# I79_020037 ER membrane protein complex subunit 1 in Cricetulus griseus [G3I904]

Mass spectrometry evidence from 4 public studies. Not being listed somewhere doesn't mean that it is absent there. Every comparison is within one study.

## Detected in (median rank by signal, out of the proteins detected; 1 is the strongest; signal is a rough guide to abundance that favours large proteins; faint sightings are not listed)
CHO-K1GS cells	no. 460 of 4700 (1 study)
CHO-K1 cells	no. 1400 of 4400 (3 studies, 780 to 1400)

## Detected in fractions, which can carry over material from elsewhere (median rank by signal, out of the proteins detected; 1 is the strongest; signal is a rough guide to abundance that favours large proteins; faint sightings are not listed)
CHO cells, subcellular fractions pooled	no. 880 of 4600 (1 study)